## Small molecules in human BeWo choriocarcinoma cells, negative-mode LC-MS

BeWo is a human choriocarcinoma cell line widely used as a model of placental trophoblast. These cells received only the DMSO vehicle for 24 hours, as controls in an experiment on the phthalate metabolite MEHP. They were then washed, snap-frozen and profiled by reversed-phase LC-MS in negative ion mode using a targeted compound list.

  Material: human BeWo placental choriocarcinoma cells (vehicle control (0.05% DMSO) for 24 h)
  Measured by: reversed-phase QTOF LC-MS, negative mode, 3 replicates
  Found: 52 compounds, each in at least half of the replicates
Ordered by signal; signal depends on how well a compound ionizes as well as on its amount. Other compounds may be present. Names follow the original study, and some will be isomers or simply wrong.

  Pantothenic acid
  Pyroglutamic acid
  Phenylalanine
  Malic acid
  N-Acetylaspartic acid
  Tyrosine
  Glutathione disulfide
  3-Hydroxy-3-methylglutaric acid
  Stearic acid
  Palmitic acid
  Maleic acid
  Methylmaleic acid
  Oleic acid
  UDP-N-acetylgalactosamine
  Xanthine
  NAD+
  Fumaric acid
  Palmitoleic acid
  Taurine
  Myristic acid
  Azelaic acid
  Pyridoxine
  Erucic acid
  Methionine
  4-Pyridoxic acid
  Thymidine
  Histidine
  Phosphocreatine
  Heptadecanoic acid
  Arginine
  N-Acetylmethionine
  Adipic acid
  Suberic acid
  2-Hydroxy-3-methylbutyric acid
  Tricarballylic acid; detected in 2 of 3
  Biotin
  Glycocholic acid
  GDP-mannose
  Citramalic acid; detected in 2 of 3
  Pimelic acid
  Benzoic acid
  Sebacic acid
  Lauric acid
  Behenic acid
  Allantoin
  Lysine
  Ophthalmic acid; detected in 2 of 3
  Lignoceric acid
  4-Hydroxybenzoic acid
  Riboflavin
  Biliverdin
  Thyroxine

Pantothenic acid, a B vitamin supplied in the culture medium, gives by far the strongest signal. Amino acids, Krebs-cycle acids such as malate and fumarate, long-chain fatty acids and glutathione disulfide make up much of the rest. Peak areas depend on how well each compound ionizes, so they compare poorly between different molecules.